**MRPS35 Small ribosomal subunit protein mS35 in Homo sapiens (entries 1 to 250 of 751)**

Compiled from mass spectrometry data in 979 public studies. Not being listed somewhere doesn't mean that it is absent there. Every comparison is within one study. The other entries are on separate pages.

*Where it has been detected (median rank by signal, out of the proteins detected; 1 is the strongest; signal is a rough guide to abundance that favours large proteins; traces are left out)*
* OV231 cells | rank 670 of 7200 (1 study)
* PEO1 cells | rank 770 of 6300 (1 study)
* SU.86.86 cells | rank 960 of 7900 (1 study)
* N/TERT-1 keratinocytes | rank 910 of 6900 (1 study)
* CuFi-5 cells | rank 700 of 3700 (1 study)
* RC-K8 cells | rank 1100 of 7800 (1 study)
* KYSE-270 cells | rank 1100 of 8300 (1 study)
* OV81.2 cells | rank 1100 of 7200 (1 study)
* NCI-H660 cells | rank 1300 of 9500 (1 study)
* OVCAR-3 cells | rank 1100 of 7300 (3 studies, 720 to 2400)
* iPSC-derived cardioids | rank 940 of 4600 (1 study)
* HEK293T cells (Homo sapiens with Severe acute respiratory syndrome coronavirus 2) | rank 1000 of 5200 (1 study)
* SK-MEL-239 cells | rank 1000 of 4700 (1 study)
* KCNR cells | rank 1400 of 8700 (1 study)
* JJN-3 cells | rank 1400 of 8400 (1 study)
* heart left ventricle | rank 1300 of 6800 (2 studies, 1100 to 1400)
* colorectal cancer organoids | rank 1300 of 6200 (3 studies, 1100 to 1400)
* proximal tubular epithelial cells | rank 1300 of 6400 (1 study)
* differentiated neural progenitor cells | rank 1200 of 5900 (1 study)
* Mast97 cells | rank 1600 of 8700 (1 study)
* colon cancer cells | rank 1300 of 6100 (1 study)
* iPSC-derived cardiomyocytes | rank 1300 of 6000 (7 studies, 990 to 2900)
* iPSC-derived macrophages | rank 1700 of 9100 (1 study)
* pericytes | rank 1400 of 6500 (1 study)
* prostate cancer cells | rank 1500 of 7100 (3 studies, 890 to 1500)
* limbal epithelial stem cells | rank 1100 of 4100 (1 study)
* cardiac microtissues | rank 940 of 2800 (1 study)
* BLM cells | rank 1600 of 7700 (1 study)
* LS1034 cells | rank 1700 of 7900 (1 study)
* right atrium | rank 1400 of 5200 (2 studies, 1200 to 1500)
* T-ALL cells | rank 1300 of 4800 (2 studies)
* HepAD38 cells | rank 1200 of 4400 (1 study)
* iPSC-derived endothelial cells | rank 1500 of 6700 (1 study)
* SW1463 cells | rank 1800 of 8600 (1 study)
* GSC456 glioblastoma stem cells | rank 1600 of 7000 (1 study)
* SNU-C5 cells (Homo sapiens with Escherichia coli) | rank 1800 of 9100 (1 study)
* MAST109 cells | rank 1800 of 8700 (1 study)
* pancreatic cancer cell lines | rank 1100 of 3500 (1 study)
* ACH-3P cells | rank 980 of 2600 (1 study)
* A549 cells (Homo sapiens with Human adenovirus C serotype 5) | rank 1500 of 5600 (1 study)
* BT-549 cells | rank 1600 of 7000 (3 studies, 1500 to 2600)
* intracellular in epithelial cells (Pseudomonas aeruginosa with Homo sapiens) | rank 1300 of 4200 (1 study)
* TT cells | rank 1800 of 8100 (1 study)
* pericytes (Homo sapiens with Severe acute respiratory syndrome coronavirus 2) | rank 1600 of 6500 (1 study)
* lymphoma cell lines | rank 1900 of 9100 (1 study)
* T-REx-293 cells | rank 1700 of 7100 (2 studies, 1500 to 1900)
* type 2 skeletal muscle fibers | rank 880 of 1900 (1 study)
* NBL-S cells | rank 1300 of 3900 (1 study)
* RH36 cells | rank 1300 of 4300 (1 study)
* bladder cancer cell lines | rank 1400 of 4900 (1 study)
* SEM cells | rank 1900 of 8100 (1 study)
* HMy2.C1R cells | rank 1800 of 7700 (1 study)
* BT-20 cells | rank 1600 of 6000 (2 studies, 1500 to 1800)
* LNCaP cells | rank 1600 of 6100 (6 studies, 750 to 2600)
* A431 cells | rank 1900 of 7900 (3 studies, 1800 to 2000)
* SK-MEL-147 cells | rank 1900 of 8000 (1 study)
* mesenchymal stem cells | rank 1700 of 6300 (3 studies, 1500 to 3400)
* pericytes (Homo sapiens with Human immunodeficiency virus 1 with Severe acute respiratory syndrome coronavirus 2) | rank 1700 of 6500 (1 study)
* SNU-C5 cells | rank 1900 of 8000 (1 study)
* Hs 578T cells | rank 1600 of 5600 (2 studies, 1100 to 2100)
* HSC-6 cells | rank 1200 of 3200 (1 study)
* Huh7 cells (Homo sapiens with SARS coronavirus) | rank 1700 of 6500 (1 study)
* bone marrow plasma cells | rank 1500 of 4900 (2 studies, 1100 to 1900)
* Huh7 cells | rank 1800 of 7200 (11 studies, middle half 1500 to 2600)
* valve interstitial cells | rank 1900 of 7600 (1 study)
* LNCaP AI cells | rank 1800 of 6700 (1 study)
* cultured breast cell line | rank 1800 of 6900 (1 study)
* SW480 and SW620 cells | rank 1300 of 3700 (1 study)
* cholangiocytes | rank 1900 of 7500 (1 study)
* BT12 cells | rank 1100 of 2400 (1 study)
* Huh7 cells (Homo sapiens with MERS coronavirus) | rank 1800 of 6900 (1 study)
* KMS-34 cells | rank 1500 of 4700 (1 study)
* NCI-H929 cells | rank 2100 of 8500 (1 study)
* AsPC-1 cells | rank 1700 of 5300 (2 studies, 1400 to 1900)
* NALM-6 cells | rank 2100 of 8100 (1 study)
* giant cell tumor of bone cells | rank 1900 of 7000 (1 study)
* U-87 MG cells | rank 2000 of 7900 (2 studies, 1400 to 2700)
* Huh7 xenograft tumor (Homo sapiens with Mus musculus) | rank 1500 of 4400 (1 study)
* SCC-25 cells | rank 1300 of 3300 (1 study)
* HUVEC | rank 1900 of 6500 (5 studies, 1000 to 3500)
* 1BR3-hTERT cells | rank 2000 of 7400 (1 study)
* naive pluripotent stem cells | rank 1500 of 4300 (1 study)
* 451Lu cells | rank 1500 of 4000 (1 study)
* HEK293T cells | rank 1800 of 5600 (39 studies, middle half 1400 to 2300)
* osteosarcoma cells | rank 2000 of 7100 (1 study)
* right ventricle myocardium | rank 1200 of 2600 (1 study)
* 293T cells (Homo sapiens with Severe acute respiratory syndrome coronavirus 2) | rank 2100 of 7600 (1 study)
* occipital artery | rank 1500 of 4200 (1 study)
* LS174T cells | rank 1600 of 4700 (2 studies, 1300 to 2000)
* A549 cells (Homo sapiens with Simian adenovirus Y25 with Severe acute respiratory syndrome coronavirus 2) | rank 1900 of 6400 (1 study)
* prostate cancer organoids | rank 2000 of 7100 (1 study)
* SK-N-BE(2) cells | rank 1900 of 6600 (2 studies, 1900 to 2000)
* U2OS cells | rank 1700 of 5000 (19 studies, middle half 1400 to 2300)
* prostate tumor orthograft (Homo sapiens with Mus musculus) | rank 1300 of 3000 (1 study)
* gastric cancer cell lines | rank 2100 of 7500 (1 study)
* Ramos cells | rank 1600 of 4500 (5 studies, 1400 to 2100)
* left atrium | rank 1800 of 5300 (1 study)
* SK-HEP-1 cells | rank 1500 of 3600 (1 study)
* Ewing sarcoma xenograft tumors (Homo sapiens with Mus musculus) | rank 1800 of 5600 (1 study)
* KM12 cells | rank 1800 of 5500 (2 studies, 1600 to 2100)
* liver spheroids | rank 1900 of 5900 (1 study)
* H4 cells | rank 1800 of 5100 (1 study)
* iPSC-derived cardiac cells | rank 2000 of 6800 (1 study)
* cardiac organoids | rank 1800 of 5200 (2 studies)
* patient-derived tumoroids | rank 2000 of 6600 (1 study)
* HepG2 cells | rank 1900 of 6000 (20 studies, middle half 1500 to 2100)
* A549 cells | rank 2000 of 6300 (26 studies, middle half 1800 to 2600)
* HL-60 cells | rank 1900 of 5500 (4 studies, 1600 to 2600)
* HCT116 cells | rank 1800 of 5300 (33 studies, middle half 1600 to 2200)
* left ventricle | rank 1800 of 5000 (5 studies, 1400 to 2500)
* HEK293 cells | rank 2000 of 6400 (41 studies, middle half 1600 to 2300)
* NLF cells | rank 1500 of 3600 (1 study)
* 22Rv1 cells | rank 1800 of 5100 (8 studies, middle half 1500 to 2000)
* left ventricle myocardium | rank 1300 of 2700 (2 studies, 840 to 1800)
* 293T cells | rank 1800 of 5400 (2 studies, 1700 to 2000)
* SNU-423 cells | rank 2000 of 6600 (1 study)
* LS180 cells | rank 2600 of 11000 (1 study)
* mobilized peripheral blood CD34+ cells | rank 2300 of 8300 (1 study)
* HBLAK cells | rank 1200 of 2400 (1 study)
* umbilical vein endothelial cells | rank 1900 of 5900 (3 studies, 1700 to 3500)
* A549 cells (Homo sapiens with Influenza A virus) | rank 2100 of 7100 (4 studies, 1800 to 2300)
* SCaBER cells | rank 1900 of 5400 (1 study)
* LP-1 cells | rank 2300 of 8100 (1 study)
* VCaP cells | rank 2000 of 6300 (2 studies, 1800 to 2300)
* QBI-293 cells | rank 2100 of 7000 (1 study)
* urothelial cells | rank 2200 of 7500 (1 study)
* HAP1 cells | rank 2100 of 7100 (11 studies, middle half 2000 to 3300)
* Flp-In 293 cells | rank 2200 of 7700 (1 study)
* peripheral blood leukemia cells | rank 1900 of 5600 (3 studies, 1700 to 2300)
* Flp-In T-REx 293 cells | rank 2300 of 8300 (1 study)
* LM3 cells | rank 1900 of 5300 (1 study)
* acute myeloid leukemia cells | rank 1700 of 4300 (1 study)
* SH-SY5Y cells | rank 2200 of 7500 (13 studies, middle half 1900 to 3000)
* PC-3 cells | rank 2100 of 6400 (9 studies, middle half 1800 to 2100)
* LUHMES cells | rank 1800 of 4700 (2 studies, 1300 to 2200)
* HEK293 Flp-In cells | rank 2400 of 8400 (1 study)
* MCF10A cells | rank 2000 of 6000 (8 studies, middle half 1700 to 2400)
* lymphoblastoid cells | rank 1600 of 3600 (2 studies, 1200 to 2000)
* skin-derived mast cells | rank 1700 of 4100 (1 study)
* NCI-H2030 cells | rank 2000 of 5600 (2 studies, 1700 to 2200)
* embryonic stem cells | rank 2200 of 7100 (6 studies, 1700 to 3600)
* leukemic stem/progenitor cells | rank 2300 of 7800 (1 study)
* SUM159PT cells | rank 2000 of 5600 (4 studies, 1600 to 3200)
* IMR-32 cells | rank 1500 of 3200 (1 study)
* HT-29 cells | rank 2200 of 7100 (6 studies, 890 to 2500)
* BxPC-3 cells | rank 1500 of 3400 (2 studies)
* K562 cells | rank 2100 of 6200 (20 studies, middle half 1800 to 2400)
* OECM-1 cells | rank 2200 of 6700 (1 study)
* MEL202 R625G-DEG cells | rank 2300 of 7900 (1 study)
* NCI-H1975 cells | rank 2400 of 7900 (1 study)
* MDA-MB-415 cells | rank 1700 of 4000 (1 study)
* RKO cells | rank 2000 of 5600 (8 studies, middle half 1800 to 2100)
* cancer cell lines | rank 2200 of 6900 (2 studies, 1900 to 2500)
* urothelial cells (Homo sapiens with BK polyomavirus) | rank 2300 of 7500 (1 study)
* microglia | rank 2300 of 7200 (1 study)
* Huh7 cells (Homo sapiens with Severe acute respiratory syndrome coronavirus 2) | rank 2000 of 5900 (2 studies, 1800 to 2300)
* ovarian clear cell carcinoma cells | rank 2100 of 6100 (1 study)
* type 1 skeletal muscle fibers | rank 1200 of 1900 (1 study)
* organotypic epidermis | rank 2200 of 6700 (1 study)
* Huh1 cells | rank 2000 of 5900 (2 studies, 1700 to 2400)
* Calu-3 cells (Homo sapiens with Severe acute respiratory syndrome coronavirus 2) | rank 2300 of 7400 (4 studies, 2100 to 3000)
* RD cells (Homo sapiens with Enterovirus A71) | rank 1400 of 2600 (1 study)
* MEG-01 cells | rank 2300 of 7300 (2 studies, 1900 to 2700)
* MM.1S cells | rank 2000 of 5600 (8 studies, middle half 1800 to 2400)
* Caco-2 cells (Homo sapiens with Severe acute respiratory syndrome coronavirus 2) | rank 1900 of 5100 (4 studies, 1400 to 2900)
* induced hepatocytes | rank 2100 of 5900 (1 study)
* urothelial tumoroids | rank 1700 of 3800 (1 study)
* renal proximal tubular epithelial cells | rank 2300 of 7500 (1 study)
* iPSC-derived astrocytes (Homo sapiens with JC polyomavirus) | rank 2400 of 7600 (1 study)
* low-grade serous ovarian cancer cells | rank 1600 of 3400 (1 study)
* T24 cells | rank 2100 of 5700 (3 studies, 1800 to 2500)
* induced pluripotent stem cells | rank 2300 of 7300 (17 studies, middle half 1900 to 2600)
* HaCaT cells (Homo sapiens with Human alphaherpesvirus 1) | rank 2100 of 5800 (1 study)
* CD4+ T cells | rank 2400 of 7700 (2 studies, 1800 to 3000)
* RCC4 cells | rank 2200 of 6300 (1 study)
* amniotic fluid cells | rank 1400 of 2700 (1 study)
* HaCaT cells | rank 2100 of 5800 (5 studies, 1200 to 3500)
* KM12C cells | rank 2200 of 6800 (1 study)
* UM-UC-3 cells | rank 1800 of 4100 (2 studies, 1700 to 1800)
* mammary xenograft tumor (Homo sapiens with Mus musculus) | rank 2500 of 8100 (1 study)
* Panc-1 cells | rank 2200 of 6600 (5 studies, 680 to 2700)
* kidney tubular epithelial cells | rank 2600 of 9200 (1 study)
* OCI-Ly1 cells | rank 2500 of 7900 (1 study)
* SKOV3-IP1 cells | rank 2200 of 6300 (1 study)
* KM12L4a cells | rank 2100 of 5600 (1 study)
* Hep3B2.1-7 cells | rank 2200 of 6600 (1 study)
* enteroids | rank 2200 of 6300 (1 study)
* A2780 cells | rank 2400 of 7300 (3 studies, 1400 to 2700)
* epithelial cells | rank 1500 of 2900 (1 study)
* renal proximal tubular epithelial cells (Homo sapiens with BK polyomavirus) | rank 2400 of 7500 (1 study)
* A549 cells (Homo sapiens with Severe acute respiratory syndrome coronavirus 2) | rank 1800 of 4100 (4 studies, 1500 to 2400)
* OMM2.5 cells | rank 1600 of 3400 (1 study)
* Calu-3 cells | rank 2400 of 7400 (2 studies, 1800 to 3000)
* PeTa cells | rank 1700 of 3700 (1 study)
* HBEC3-KT cells | rank 1900 of 4600 (1 study)
* WM-266-4 cells | rank 1400 of 2500 (1 study)
* iPS cells | rank 2400 of 7100 (2 studies, 2300 to 2500)
* JSQ-3 cells | rank 1600 of 3300 (1 study)
* KG-1 cells | rank 2200 of 6000 (1 study)
* SW620 cells | rank 2300 of 6500 (5 studies, 1700 to 2500)
* kidney tubulointerstitium | rank 2300 of 6800 (1 study)
* H1299 cells | rank 2400 of 7300 (3 studies, 2200 to 3700)
* bronchoalveolar lavage fluid | rank 1900 of 4600 (1 study)
* cultured adipocytes | rank 2200 of 6000 (1 study)
* U1 cells (Homo sapiens with Human immunodeficiency virus 1) | rank 2300 of 6400 (1 study)
* AMO-1 cells | rank 2100 of 5300 (1 study)
* AML cells | rank 2200 of 5800 (4 studies, 1400 to 3300)
* MNT-1 cells | rank 2200 of 5800 (2 studies, 1700 to 2600)
* peripheral blood AML blasts | rank 2100 of 5500 (1 study)
* endothelial colony forming cells | rank 2600 of 8300 (1 study)
* DAOY cells | rank 2200 of 5900 (2 studies, 2100 to 2300)
* triple-negative breast cancer cells | rank 1400 of 2300 (1 study)
* PLB-985 cells | rank 2200 of 5900 (1 study)
* A549-ACE2 cells (Homo sapiens with Severe acute respiratory syndrome-related coronavirus) | rank 2200 of 5700 (1 study)
* PNT1A cells | rank 2100 of 5300 (1 study)
* glioblastoma primary cells | rank 1600 of 3200 (1 study)
* pancreatic cancer cells | rank 2300 of 6300 (3 studies, 850 to 2600)
* GAMG cells | rank 2400 of 7000 (2 studies, 2000 to 2800)
* jejunal enteroids | rank 2400 of 6700 (1 study)
* A549-ACE2 cells (Homo sapiens with Severe acute respiratory syndrome coronavirus 2) | rank 2200 of 5700 (3 studies, 1900 to 2300)
* SW1990 cells | rank 2400 of 7000 (1 study)
* astrocytes (Homo sapiens with Human immunodeficiency virus 1 with Severe acute respiratory syndrome coronavirus 2) | rank 2200 of 5600 (1 study)
* iPSC-derived myoblasts | rank 2200 of 5700 (1 study)
* SW480 cells | rank 2400 of 6900 (7 studies, 1400 to 3200)
* MCF-7 cells | rank 2100 of 5200 (26 studies, middle half 1800 to 2600)
* primary hepatocytes | rank 2100 of 5400 (2 studies, 1600 to 2700)
* NB4 cells | rank 2000 of 4900 (2 studies, 1600 to 2500)
* NCI-H292 cells | rank 1300 of 2000 (1 study)
* MO3.13 cells | rank 1500 of 2600 (2 studies, 1200 to 1700)
* A549-ACE2 cells | rank 2200 of 5700 (3 studies, 1800 to 2300)
* OCI-AML5 cells | rank 2300 of 5900 (1 study)
* NCI-H838 cells | rank 1600 of 3100 (1 study)
* 1321N1 cells | rank 3100 of 11000 (1 study)
* Capan-2 cells | rank 2100 of 4900 (1 study)
* diffuse intrinsic pontine glioma cells | rank 1500 of 2600 (1 study)
* HUVEC-CS cells | rank 2300 of 5900 (1 study)
* H1944 cells | rank 1500 of 2700 (1 study)
* A375R cells | rank 2200 of 5600 (1 study)
* OE19 cells | rank 1700 of 3200 (1 study)
* RD cells | rank 2600 of 7700 (2 studies, 1400 to 3800)
* luminal progenitor cells | rank 2300 of 5800 (1 study)
* A431/CCKBR cells | rank 1800 of 3500 (1 study)
* glioblastoma stem cells | rank 1600 of 2900 (2 studies, 910 to 2300)
* colon organoids | rank 2200 of 5400 (2 studies, 2100 to 2300)
* ML-2 cells | rank 2300 of 5800 (1 study)
* astrocytes | rank 2200 of 5600 (1 study)
* hepatocyte-like cells | rank 1700 of 3300 (1 study)
* 143B cells | rank 2000 of 4500 (1 study)
* KG-1a cells | rank 2300 of 6000 (1 study)
* lung | rank 2800 of 8800 (3 studies, 2500 to 5100)